CTHT_0032370 L-lactate dehydrogenase (cytochrome), Chaetomium thermophilum

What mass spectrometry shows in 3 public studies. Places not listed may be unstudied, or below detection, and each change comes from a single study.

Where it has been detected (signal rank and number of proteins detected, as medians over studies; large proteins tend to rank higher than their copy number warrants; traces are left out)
mycelium [#450 of 3700 (1 study)]
cultured cells [#1000 of 5000 (1 study)]

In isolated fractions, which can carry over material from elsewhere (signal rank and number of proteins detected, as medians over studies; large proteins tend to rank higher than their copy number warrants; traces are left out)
cultured cells, high-molecular-weight SEC fractions [#160 of 3000 (1 study)]